# Rattus norvegicus Syngr3, Synaptogyrin 3

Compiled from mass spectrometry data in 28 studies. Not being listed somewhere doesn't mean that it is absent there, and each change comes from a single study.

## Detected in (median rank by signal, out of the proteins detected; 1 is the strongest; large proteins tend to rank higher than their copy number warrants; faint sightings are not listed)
• cerebral cortex	rank 100 of 3900 (1 study)
• medial amygdala	rank 500 of 4500 (1 study)
• brain	rank 450 of 3300 (5 studies, 380 to 1500)
• neocortex	rank 530 of 3300 (1 study)
• cultured neuronal cells	rank 970 of 6300 (1 study)
• cerebellum molecular layer	rank 890 of 5100 (1 study)
• hippocampus	rank 890 of 4600 (8 studies, middle half 620 to 1800)
• spinal dorsal horn	rank 550 of 1700 (1 study)
• cerebellar white matter	rank 1100 of 4900 (1 study)
• cortical neurons	rank 1700 of 3300 (2 studies, 760 to 2600)
• spinal cord	rank 3200 of 6700 (2 studies, 2300 to 4100)
• trigeminal ganglion	rank 2800 of 4800 (1 study)
• medial prefrontal cortex	rank 2700 of 4500 (1 study)
• frontal cortex	rank 3100 of 5800 (2 studies, 2900 to 3300)

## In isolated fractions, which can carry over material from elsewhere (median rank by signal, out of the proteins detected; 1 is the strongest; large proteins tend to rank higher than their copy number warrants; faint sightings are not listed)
• brain, synaptic vesicles	rank 12 of 2300 (2 studies, 12 to 13)
• hippocampus, synaptosomes	rank 420 of 2100 (1 study)

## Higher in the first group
• cryoapplication spinal cord injury site vs intact (15 h) [spinal cord of adult Sprague-Dawley rats]: 2x (n=2)

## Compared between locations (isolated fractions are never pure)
• synaptic vesicle fraction vs synaptosome fraction [Rattus norvegicus brain]: 39x higher (n=3)